== B4DPC0 (cDNA FLJ52713, moderately similar to Mus musculus leucine rich repeat (in FLII) interacting protein 1 (Lrrfip1), mRNA), Homo sapiens ==

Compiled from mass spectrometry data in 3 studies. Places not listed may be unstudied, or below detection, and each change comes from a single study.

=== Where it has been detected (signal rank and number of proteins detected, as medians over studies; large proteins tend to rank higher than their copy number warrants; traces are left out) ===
• SEM cells | #1100 of 8100 (1 study)
• coronary artery smooth muscle cells | #2000 of 4000 (1 study)
• Mast97 cells | #3700 of 8700 (1 study)
• MAST109 cells | #3800 of 8700 (1 study)
• KCNR cells | #4100 of 8700 (1 study)